CHMP3 Charged multivesicular body protein 3 in Chlorocebus sabaeus

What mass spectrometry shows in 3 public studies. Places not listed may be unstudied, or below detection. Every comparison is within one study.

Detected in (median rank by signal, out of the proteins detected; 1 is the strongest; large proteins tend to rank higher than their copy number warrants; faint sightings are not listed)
COS-7 cells  rank 3100 of 7900 (1 study)
Vero E6 cells  rank 2800 of 5100 (2 studies, 2500 to 3100)
Vero E6 cells (Chlorocebus sabaeus with Severe acute respiratory syndrome coronavirus 2)  rank 2800 of 5200 (2 studies, 2400 to 3200)